Title: Pex16 (Peroxisomal membrane protein PEX16), Rattus norvegicus

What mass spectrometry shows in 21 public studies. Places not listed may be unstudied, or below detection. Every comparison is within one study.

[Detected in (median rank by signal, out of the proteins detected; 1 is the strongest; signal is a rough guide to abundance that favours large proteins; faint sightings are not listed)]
cultured neuronal cells: no. 2200 of 6300 (1 study)
primary hepatocytes: no. 1300 of 2200 (1 study)
liver: no. 2100 of 4100 (5 studies, 1600 to 2400)
kidney tubules: no. 2600 of 5900 (1 study)
spermatids: no. 2400 of 4200 (1 study)
INS-1E cells: no. 4000 of 10000 (1 study)
glomerulus: no. 3200 of 6200 (1 study)
spermatocytes: no. 2700 of 4300 (1 study)
heart: no. 3500 of 6400 (3 studies, 790 to 3800)
atrial cardiomyocytes: no. 3000 of 4400 (1 study)
frontal cortex: no. 4100 of 6700 (1 study)
hippocampus: no. 4500 of 8000 (3 studies, 3200 to 4900)
kidney: no. 4500 of 7600 (2 studies, 3600 to 5500)
heart primordium: no. 4800 of 7200 (1 study)

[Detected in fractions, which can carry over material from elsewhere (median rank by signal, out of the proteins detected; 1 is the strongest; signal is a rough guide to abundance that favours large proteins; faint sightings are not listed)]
INS-1E cells, membranes: no. 2100 of 9300 (1 study)

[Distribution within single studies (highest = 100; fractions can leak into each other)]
fractions of INS-1E cells: membranes 100, whole 36, nucleus 20

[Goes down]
3 days of differentiation vs undifferentiated myoblasts [membrane-enriched fraction of rat L6 myoblast cell line differentiated into myotubes]: 1.3x (n=3)
7-day myotubes vs undifferentiated myoblasts [membrane-enriched fraction of rat L6 myoblast cell line differentiated into myotubes]: 1.3x (n=3)

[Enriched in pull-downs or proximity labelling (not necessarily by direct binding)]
UV crosslinking vs no UV, after pacSph labelling [streptavidin pull-downs of pacSph-labelled sphingolipid-protein complexes from Sgpl1-knockout rat Ins1E cells]: 4.4x (n=4, technical repeats)

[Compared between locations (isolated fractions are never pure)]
membrane fraction vs total lysate [Rattus norvegicus INS-1E cells]: 2.1x higher (n=3)
nucleus vs total lysate [Rattus norvegicus INS-1E cells]: 1.9x lower (n=3)